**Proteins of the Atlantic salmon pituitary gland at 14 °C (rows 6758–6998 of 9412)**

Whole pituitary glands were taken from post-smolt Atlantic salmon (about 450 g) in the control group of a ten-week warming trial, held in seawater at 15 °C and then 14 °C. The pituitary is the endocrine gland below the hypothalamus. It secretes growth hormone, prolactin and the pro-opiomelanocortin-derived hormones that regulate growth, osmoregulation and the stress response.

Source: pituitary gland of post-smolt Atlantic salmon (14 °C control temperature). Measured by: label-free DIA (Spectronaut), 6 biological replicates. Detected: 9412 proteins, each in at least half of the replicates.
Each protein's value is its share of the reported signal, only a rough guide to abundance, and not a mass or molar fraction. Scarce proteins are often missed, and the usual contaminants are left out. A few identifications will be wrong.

6758. LOC106599530 (Glypican-1-like): 7.7 ppm, found in 5 of 6
6759. slk (non-specific serine/threonine protein kinase): 7.7 ppm
6760. LOC106607030 (Thioredoxin, mitochondrial-like isoform X1): 7.7 ppm
6761. fbp2 (fructose-bisphosphatase): 7.7 ppm, found in 5 of 6
6762. LOC106584119 (WD repeat-containing protein 26-like isoform X1): 7.7 ppm
6763. LOC106569607 (Epidermal growth factor receptor substrate 15-like 1 isoform X1): 7.7 ppm
6764. LOC106561223 (Protein piccolo-like): 7.7 ppm
6765. LOC106563131 (alpha-1,2-Mannosidase): 7.7 ppm, found in 5 of 6
6766. LOC106562755 (Ras-related protein Rab-11A-like): 7.7 ppm
6767. rbm26 (RNA-binding protein 26): 7.7 ppm, found in 5 of 6
6768. T2EA (General transcription factor IIE subunit 1): 7.7 ppm
6769. LOC106581064 (Chondroitin sulfate proteoglycan 5-like isoform X1): 7.7 ppm, found in 5 of 6
6770. LOC106578649 (HEAT repeat-containing protein 5B-like): 7.7 ppm, found in 5 of 6
6771. LOC106571109 (Cholesterol 24-hydroxylase-like isoform X1): 7.7 ppm, found in 5 of 6
6772. LOC106582002 (Papilin-like): 7.7 ppm
6773. LOC106573240 (RBR-type E3 ubiquitin transferase): 7.7 ppm
6774. kiaa2013 (Uncharacterized protein KIAA2013 homolog): 7.7 ppm
6775. LOC106573866 (Large subunit GTPase 1 homolog): 7.7 ppm
6776. LOC106612227 (Septin): 7.7 ppm
6777. EXOC8 (Exocyst complex component 8): 7.7 ppm
6778. msi1 (RNA-binding protein Musashi homolog 1 isoform X1): 7.7 ppm, found in 5 of 6
6779. LOC106603343 (Ras-related protein Rab-4): 7.7 ppm, found in 5 of 6
6780. ubl7 (Ubiquitin-like 7 isoform X2): 7.7 ppm, found in 5 of 6
6781. LOC106582139 (Sushi-repeat-containing protein SRPX-like isoform X1): 7.7 ppm, found in 5 of 6
6782. LOC106577539 (Neurexin-2-like isoform X2): 7.7 ppm, found in 5 of 6
6783. RABE2 (Rab GTPase-binding effector protein 2): 7.7 ppm
6784. LOC106613533 (Galectin-3-binding protein A-like): 7.7 ppm, found in 5 of 6
6785. LOC106567694 (Transducin beta-like protein 2): 7.7 ppm, found in 5 of 6
6786. LOC106572237 (receptor protein-tyrosine kinase): 7.7 ppm
6787. pde12 (2',5'-phosphodiesterase 12): 7.7 ppm
6788. LOC106607680 (Bifunctional protein GlmU-like): 7.7 ppm, found in 5 of 6
6789. COMD7 (COMM domain-containing protein 7): 7.7 ppm
6790. LOC106577608 (Coiled-coil domain-containing protein 149-like isoform X1): 7.7 ppm, found in 5 of 6
6791. itga3 (Integrin alpha-3): 7.7 ppm
6792. LOC106573449 (Protein piccolo-like isoform X1): 7.7 ppm
6793. LOC106580288 (CREB-regulated transcription coactivator 2-like isoform X1): 7.7 ppm
6794. LOC106561943 (Protein kinase C and casein kinase II substrate protein 3-like): 7.7 ppm
6795. LOC106566996 (La-related protein 4-like isoform X1): 7.7 ppm
6796. LOC106607128 (Protein FAM234B-like): 7.7 ppm, found in 5 of 6
6797. acp2 (Lysosomal acid phosphatase): 7.7 ppm
6798. smchd1 (Structural maintenance of chromosomes flexible hinge domain-containing protein 1 isoform X1): 7.7 ppm, found in 5 of 6
6799. LOC106590526 (WD repeat domain-containing protein 83-like): 7.6 ppm
6800. LOC106567317 (Neural proliferation differentiation and control protein 1-like): 7.6 ppm
6801. LOC106608487 (Butyrophilin subfamily 1 member A1-like): 7.6 ppm
6802. LOC106607814 (RalBP1-associated Eps domain-containing protein 1-like isoform X1): 7.6 ppm
6803. LOC106609106 (Cysteine-rich with EGF-like domain protein 2 isoform X1): 7.6 ppm, found in 5 of 6
6804. usp24 (Ubiquitin carboxyl-terminal hydrolase 24 isoform X1): 7.6 ppm
6805. CJ033 (Probable oxidoreductase C10orf33): 7.6 ppm
6806. LOC106603709 (Remodeling and spacing factor 1-like): 7.6 ppm
6807. LOC106599033 (Serine/threonine protein phosphatase 2A regulatory subunit): 7.6 ppm
6808. nadsyn1 (Glutamine-dependent NAD(+) synthetase): 7.6 ppm, found in 5 of 6
6809. ppip5k2 (Inositol hexakisphosphate and diphosphoinositol-pentakisphosphate kinase): 7.6 ppm, found in 5 of 6
6810. LOC106573662 (E3 ubiquitin-protein ligase): 7.6 ppm
6811. LOC106587553 (Tyrosine-protein kinase): 7.6 ppm
6812. LOC106612362 (Metalloproteinase inhibitor 2-like): 7.6 ppm
6813. LOC106585017 (Aminopeptidase): 7.6 ppm
6814. LOC106586113 (Inactive dipeptidyl peptidase 10-like isoform X1): 7.6 ppm, found in 4 of 6
6815. LOC106586268 (UDP-glucose:glycoprotein glucosyltransferase 2-like isoform X1): 7.6 ppm
6816. LOC106584500 (Protein MON2 homolog): 7.6 ppm
6817. babam1 (BRISC and BRCA1-A complex member 1): 7.6 ppm, found in 5 of 6
6818. spata2l (Spermatogenesis-associated protein 2-like protein): 7.6 ppm
6819. LOC106585515 (RasGAP-activating-like protein 1 isoform X1): 7.6 ppm
6820. LOC106592017 (PH-interacting protein-like): 7.6 ppm, found in 5 of 6
6821. STK16 (Serine/threonine-protein kinase 16): 7.6 ppm, found in 5 of 6
6822. dvl1 (Segment polarity protein dishevelled homolog DVL-1 isoform X1): 7.6 ppm, found in 4 of 6
6823. RM41 (39S ribosomal protein L41, mitochondrial): 7.6 ppm, found in 5 of 6
6824. LOC106607994 (Ras-related protein Rab): 7.6 ppm
6825. LOC106601554 (RUN domain-containing protein 1-like isoform X1): 7.5 ppm, found in 5 of 6
6826. LOC106571367 (Tumor protein D53 homolog isoform X1): 7.5 ppm, found in 4 of 6
6827. LOC106595802 (Tripartite motif-containing protein 16-like): 7.5 ppm
6828. LOC106602919 (Putative monooxygenase p33MONOX): 7.5 ppm, found in 4 of 6
6829. ift140 (Intraflagellar transport protein 140 homolog isoform X1): 7.5 ppm
6830. LOC106610627 (Ena/VASP-like protein isoform X1): 7.5 ppm, found in 5 of 6
6831. LOC106566903 (V-set and transmembrane domain-containing protein 2-like protein): 7.5 ppm, found in 5 of 6
6832. LOC106603721 (Adapter molecule crk-like): 7.5 ppm
6833. rbks (Ribokinase): 7.5 ppm
6834. LOC106563943 (Metabotropic glutamate receptor 5-like): 7.5 ppm
6835. rtca (RNA 3'-terminal-phosphate cyclase (ATP)): 7.5 ppm
6836. cul5 (Cullin-5): 7.5 ppm
6837. LOC106561056 (Ras-related protein Rab-19-like): 7.5 ppm, found in 5 of 6
6838. LOC106607869 (Trichohyalin-like): 7.5 ppm
6839. apoo (MICOS complex subunit): 7.5 ppm
6840. LOC106565399 (Engulfment and cell motility protein 2-like isoform X1): 7.5 ppm
6841. LOC106612815 (Ras-related protein Rab-23-like): 7.5 ppm, found in 5 of 6
6842. LOC106580555 (Phosphoglucomutase-like protein 5): 7.5 ppm
6843. fam234a (Protein ITFG3 isoform X1): 7.5 ppm
6844. vipas39 (Spermatogenesis-defective protein 39 homolog): 7.5 ppm
6845. LOC106580963 (Structural maintenance of chromosomes protein): 7.5 ppm, found in 5 of 6
6846. LOC106568426 (Long-chain fatty acid transport protein 4-like): 7.5 ppm
6847. LOC106578439 (Rho GTPase-activating protein 33-like isoform X1): 7.5 ppm, found in 5 of 6
6848. IVD (Isovaleryl-CoA dehydrogenase, mitochondrial): 7.5 ppm
6849. LOC106599065 (Butyrophilin subfamily 2 member A2-like): 7.5 ppm
6850. gemin6 (Gem-associated protein 6 isoform X1): 7.5 ppm, found in 5 of 6
6851. LOC106573421 (Serine/threonine-protein phosphatase 6 regulatory subunit 2-like isoform X1): 7.5 ppm
6852. kiaa1033 (WASH complex subunit 7 isoform X1): 7.5 ppm
6853. HDA1B (Histone deacetylase): 7.5 ppm
6854. LOC106567855 (Rho-related GTP-binding protein RhoG-like): 7.5 ppm
6855. LOC106594776 (Vacuolar protein sorting-associated protein 8 homolog): 7.5 ppm, found in 5 of 6
6856. DUS3L (tRNA-dihydrouridine(47) synthase): 7.5 ppm
6857. smad5 (Mothers against decapentaplegic homolog): 7.5 ppm
6858. ubl4aa (Ubiquitin-like protein 4A-A): 7.5 ppm
6859. LOC106563328 (Ankyrin-1-like isoform X1): 7.5 ppm
6860. LOC106578056 (Phosphorylase b kinase regulatory subunit): 7.5 ppm, found in 5 of 6
6861. arl15 (ADP-ribosylation factor-like protein 15 isoform X1): 7.5 ppm
6862. RDH14 (Retinol dehydrogenase 14): 7.5 ppm
6863. LOC106579535 (Armadillo repeat-containing protein 1): 7.5 ppm
6864. ppap2b (Lipid phosphate phosphohydrolase 3 isoform X1): 7.4 ppm
6865. arhgap21 (Rho GTPase-activating protein 21 isoform X1): 7.4 ppm, found in 4 of 6
6866. LOC106608443 (Zinc finger protein 638-like): 7.4 ppm, found in 5 of 6
6867. LOC106569216 (Exocyst complex component 3-like): 7.4 ppm
6868. LOC106570193 (Rho guanine nucleotide exchange factor 2-like isoform X1): 7.4 ppm
6869. LOC106560815 (C-factor-like isoform X1): 7.4 ppm
6870. igbp1 (Immunoglobulin-binding protein 1): 7.4 ppm
6871. aktip (AKT-interacting protein): 7.4 ppm
6872. LOC106577881 (Rho GTPase-activating protein 6-like isoform X1): 7.4 ppm
6873. LOC106600941 (Serine/threonine-protein kinase BRSK2-like isoform X1): 7.4 ppm, found in 5 of 6
6874. LOC106573524 (Inosine-5'-monophosphate dehydrogenase): 7.4 ppm
6875. rtn3 (Reticulon): 7.4 ppm
6876. LOC106613581 (Syntaxin-6-like): 7.4 ppm
6877. CACB2 (Voltage-dependent L-type calcium channel subunit beta-2): 7.4 ppm, found in 5 of 6
6878. PRS4 (26S protease regulatory subunit 4): 7.4 ppm
6879. LOC106564608 (Centrosomal protein of 170 kDa-like): 7.4 ppm, found in 5 of 6
6880. LOC106581255 (Calpain-7-like): 7.4 ppm
6881. LOC106598827 (Receptor-interacting serine/threonine-protein kinase 2-like isoform X1): 7.4 ppm
6882. LOC106591434 (Brain-specific angiogenesis inhibitor 1-associated protein 2-like protein 2): 7.4 ppm, found in 5 of 6
6883. LOC106581119 (Non-histone chromosomal protein HMG-14-like): 7.4 ppm
6884. LOC106580790 (Inositol polyphosphate 5-phosphatase K-like isoform X1): 7.4 ppm
6885. LOC106587560 (La-related protein 6-like): 7.4 ppm, found in 5 of 6
6886. clstn1 (Calsyntenin-1 isoform X1): 7.4 ppm
6887. LOC106579996 (peptidylprolyl isomerase): 7.4 ppm
6888. sirt6 (NAD-dependent protein deacetylase sirtuin-6 isoform X1): 7.4 ppm
6889. LOC106574501 (Splicing factor YJU2): 7.4 ppm
6890. adss1b (Adenylosuccinate synthetase isozyme 1 B): 7.4 ppm
6891. LOC106567418 (Teneurin-2-like isoform X1): 7.4 ppm, found in 3 of 6
6892. LOC106608762 (DNA helicase): 7.4 ppm, found in 5 of 6
6893. asb1 (Ankyrin repeat and SOCS box protein 1): 7.4 ppm, found in 5 of 6
6894. LOC106572411 (NEDD8-activating enzyme E1 catalytic subunit-like isoform X1): 7.4 ppm
6895. lyrm7 (Complex III assembly factor LYRM7): 7.3 ppm, found in 5 of 6
6896. LOC106579262 (Angiotensin-converting enzyme): 7.3 ppm, found in 5 of 6
6897. LOC106601511 (Mediator of RNA polymerase II transcription subunit 25): 7.3 ppm
6898. LOC106570817 (Amyloid beta A4 precursor protein-binding family A member 1-like): 7.3 ppm, found in 5 of 6
6899. GNA13 (Guanine nucleotide-binding protein alpha-13 subunit): 7.3 ppm
6900. cc032 (CC032 protein isoform X1): 7.3 ppm, found in 5 of 6
6901. LOC106582181 (Translationally-controlled tumor protein homolog isoform X2): 7.3 ppm, found in 5 of 6
6902. LOC106583720 (Podocalyxin-like protein 2 isoform X1): 7.3 ppm, found in 5 of 6
6903. LOC106572836 (SRSF protein kinase 1-like isoform X1): 7.3 ppm
6904. LOC106588196 (Anion exchange protein): 7.3 ppm, found in 4 of 6
6905. LOC100286410 (Collagen alpha-1(II) chain isoform X1): 7.3 ppm, found in 5 of 6
6906. LOC106581052 (Elongator complex protein 6): 7.3 ppm
6907. LOC106592649 (WD repeat-containing protein 88-like isoform X1): 7.3 ppm, found in 5 of 6
6908. LOC106607129 (TRIO and F-actin-binding protein-like isoform X1): 7.3 ppm
6909. adam22 (Disintegrin and metalloproteinase domain-containing protein 22): 7.3 ppm
6910. LOC106607361 (Insulin-like growth factor-binding protein complex acid labile subunit): 7.3 ppm
6911. LOC106569671 (WD repeat-containing protein 47-like): 7.3 ppm
6912. yars2 (Tyrosine--tRNA ligase): 7.3 ppm
6913. LOC106580794 (Rap1 GTPase-activating protein 2-like isoform X2): 7.3 ppm
6914. mtx3 (Metaxin): 7.3 ppm, found in 5 of 6
6915. LOC106569555 (Transcriptional repressor p66 alpha-like isoform X1): 7.3 ppm
6916. LOC106576818 (Sorbin and SH3 domain-containing protein 1-like): 7.3 ppm
6917. tsc22d1 (TSC22 domain family protein 1 isoform X1): 7.3 ppm, found in 5 of 6
6918. LOC106568513 (Lysosome membrane protein 2-like): 7.3 ppm
6919. LOC106572368 (Plexin-A1-like isoform X1): 7.3 ppm, found in 4 of 6
6920. LOC106612311 (Actin cytoskeleton-regulatory complex protein PAN1-like): 7.3 ppm
6921. LOC106604962 (SLIT and NTRK-like protein 4): 7.3 ppm, found in 5 of 6
6922. aamdc (Mth938 domain-containing protein): 7.3 ppm
6923. LOC106570038 (Protein argonaute-4): 7.3 ppm
6924. LOC106562615 (Cell cycle control protein): 7.3 ppm, found in 5 of 6
6925. LOC106612350 (Protein MB21D2-like): 7.3 ppm, found in 5 of 6
6926. wdr48 (WD repeat-containing protein 48): 7.3 ppm, found in 5 of 6
6927. LOC106576166 (Importin-8-like isoform X1): 7.2 ppm
6928. nol6 (Nucleolar protein 6): 7.2 ppm
6929. rab30 (Ras-related protein Rab-30): 7.2 ppm
6930. LOC106579185 (Myosin phosphatase Rho-interacting protein isoform X5): 7.2 ppm
6931. LOC106611384 (Multifunctional fusion protein): 7.2 ppm, found in 4 of 6
6932. LOC106561606 (Cytoskeleton-associated protein 5-like isoform X1): 7.2 ppm
6933. LOC106608247 (non-specific serine/threonine protein kinase): 7.2 ppm, found in 5 of 6
6934. LOC106586920 (Translation initiation factor IF-2-like): 7.2 ppm, found in 5 of 6
6935. LOC100380721 (Mitofusin-1 isoform X1): 7.2 ppm, found in 5 of 6
6936. LOC106607198 (UPF0515 protein C19orf66 homolog): 7.2 ppm
6937. LOC106602526 (Choline transporter-like protein): 7.2 ppm
6938. LOC106565433 (Leucine-rich repeat flightless-interacting protein 1-like isoform X1): 7.2 ppm
6939. F108B (Abhydrolase domain-containing protein FAM108B1): 7.2 ppm
6940. idi1 (isopentenyl-diphosphate Delta-isomerase): 7.2 ppm, found in 5 of 6
6941. LOC106601235 (Tetratricopeptide repeat protein 7B isoform X1): 7.2 ppm
6942. AAKB1 (5-AMP-activated protein kinase subunit beta-1): 7.2 ppm
6943. LOC106574229 (Plakophilin-4-like isoform X1): 7.2 ppm, found in 4 of 6
6944. LOC106587683 (39S ribosomal protein L45, mitochondrial-like): 7.2 ppm, found in 5 of 6
6945. LOC106577369 (Butyrophilin subfamily 2 member A1-like): 7.2 ppm
6946. LOC106590901 (Protein phosphatase 1F-like): 7.2 ppm
6947. LOC106571850 (Dedicator of cytokinesis protein 3-like): 7.2 ppm
6948. cssa24h9orf64 (Queuosine salvage protein): 7.2 ppm
6949. LOC106573178 (Protein arginine N-methyltransferase 8-B-like): 7.2 ppm, found in 5 of 6
6950. lmo7 (LIM domain only protein 7 isoform X1): 7.2 ppm, found in 5 of 6
6951. ACCN2 (Acid-sensing ion channel 1): 7.2 ppm, found in 5 of 6
6952. LOC106600823 (Protein CASC3): 7.2 ppm
6953. heatr1 (HEAT repeat-containing protein 1): 7.2 ppm, found in 5 of 6
6954. LOC106579067 (Sulfotransferase): 7.2 ppm
6955. bcas3 (Breast carcinoma-amplified sequence 3 isoform X1): 7.2 ppm
6956. mrps17 (28S ribosomal protein S17, mitochondrial isoform X1): 7.2 ppm
6957. LOC106565157 (Bcl10-interacting CARD protein-like): 7.2 ppm
6958. arid1a (AT-rich interactive domain-containing protein 1A isoform X1): 7.2 ppm
6959. LOC106561768 (Tight junction protein ZO-1-like): 7.2 ppm
6960. LOC106581981 (Pre-B-cell leukemia transcription factor 1-like): 7.2 ppm, found in 5 of 6
6961. LOC106573187 (Bcl-2-like protein 13): 7.2 ppm, found in 5 of 6
6962. LOC106611741 (Disks large homolog 3-like isoform X1): 7.2 ppm
6963. LOC106560778 (PHD finger protein 3-like): 7.2 ppm, found in 5 of 6
6964. pou2f1 (POU domain protein): 7.2 ppm
6965. LOC106600808 (Zinc finger protein 91-like isoform X1): 7.2 ppm, found in 5 of 6
6966. fyttd1 (UAP56-interacting factor): 7.2 ppm
6967. LOC106591857 (Adipocyte plasma membrane-associated protein): 7.2 ppm, found in 5 of 6
6968. slit1 (Slit homolog 1 protein isoform X1): 7.2 ppm, found in 5 of 6
6969. ube4a (Ubiquitin conjugation factor E4 A): 7.2 ppm
6970. LOC106578546 (Ras-related protein Rab-18): 7.2 ppm
6971. LOC106563091 (G protein-coupled receptor kinase): 7.2 ppm, found in 5 of 6
6972. LOC106560748 (Unconventional myosin-IXa-like isoform X1): 7.2 ppm, found in 5 of 6
6973. LOC106609288 (Rho GTPase-activating protein 17-like): 7.2 ppm
6974. pdzd8 (PDZ domain-containing protein 8 isoform X1): 7.2 ppm, found in 5 of 6
6975. LOC106566670 (Dedicator of cytokinesis protein 3-like isoform X1): 7.2 ppm, found in 4 of 6
6976. mrpl22 (39S ribosomal protein L22, mitochondrial): 7.2 ppm, found in 5 of 6
6977. elp3 (Elongator complex protein 3): 7.1 ppm, found in 5 of 6
6978. LOC106572109 (Activity-dependent neuroprotector homeobox protein-like): 7.1 ppm, found in 5 of 6
6979. LOC106578047 (Phosphatidylinositol-binding clathrin assembly protein-like isoform X1): 7.1 ppm, found in 5 of 6
6980. LOC106601607 (STE20-related kinase adapter protein alpha-like isoform X1): 7.1 ppm
6981. LOC106586252 (Oxysterol-binding protein): 7.1 ppm, found in 5 of 6
6982. smpd2 (sphingomyelin phosphodiesterase): 7.1 ppm, found in 5 of 6
6983. LOC106591638 (Mitochondrial import receptor subunit TOM70-like): 7.1 ppm, found in 5 of 6
6984. ppip5k1 (Inositol hexakisphosphate and diphosphoinositol-pentakisphosphate kinase): 7.1 ppm
6985. dmap1 (DNA methyltransferase 1-associated protein 1 isoform X1): 7.1 ppm, found in 5 of 6
6986. LOC106608054 (Trichohyalin-like): 7.1 ppm, found in 5 of 6
6987. LOC106572589 (Phosphatidylinositol 5-phosphate 4-kinase type-2 gamma-like): 7.1 ppm
6988. LOC106575969 (Sex comb on midleg-like protein 2 isoform X1): 7.1 ppm, found in 5 of 6
6989. fndc3b (Fibronectin type III domain-containing protein 3B): 7.1 ppm, found in 5 of 6
6990. LOC106577937 (Solute carrier family 12 member 6-like isoform X1): 7.1 ppm
6991. AIBP (Apolipoprotein A-I-binding protein): 7.1 ppm, found in 5 of 6
6992. LOC106562493 (Microtubule-associated protein 1A-like): 7.1 ppm
6993. LOC106599036 (Mitochondrial import inner membrane translocase subunit TIM44): 7.1 ppm
6994. LOC106607728 (5'-nucleotidase domain-containing protein 1-like isoform X1): 7.1 ppm, found in 5 of 6
6995. LOC106562436 (Unconventional myosin-Va-like): 7.1 ppm, found in 5 of 6
6996. LOC106582009 (Raftlin-like isoform X1): 7.1 ppm
6997. rltpr (Leucine-rich repeat-containing protein 16C): 7.1 ppm, found in 5 of 6
6998. LOC106569974 (Sodium/potassium-transporting ATPase subunit alpha): 7.1 ppm, found in 5 of 6